**Staphylococcus aureus serA (D-3-phosphoglycerate dehydrogenase)**

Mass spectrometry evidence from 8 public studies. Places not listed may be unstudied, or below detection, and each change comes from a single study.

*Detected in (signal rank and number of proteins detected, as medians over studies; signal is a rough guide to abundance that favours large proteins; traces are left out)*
cultured cells; #590 of 1500 (5 studies, 270 to 1300)

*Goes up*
Staphylococcus aureus USA300 Lac (JE2) cells | 6 µM L15 (5 h) vs DMSO | 2.1× (n=4)
Staphylococcus aureus USA300 JE2 cultures in BHI broth | cefazolin (16 µg/mL) vs untreated | 18× (n=3)

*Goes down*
Staphylococcus aureus strain BPH2819 cultured cells | pooled human serum (2 h) vs RPMI 1640 medium (2 h) | 2.2× (n=6)
S. aureus Newman cultured in TSB | crizotinib (0.5x MIC, 2 h) vs untreated | 2× (n=3)
cells of Staphylococcus aureus USA300 LAC grown in TSB | 16 h vs 3 h of growth | 1.5× (n=4)

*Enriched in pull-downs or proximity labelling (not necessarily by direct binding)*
probe-labelled proteins enriched from live Staphylococcus aureus USA300 TnpdxS cells | PL10 probe enrichment vs DMSO | 8.5× (n=3)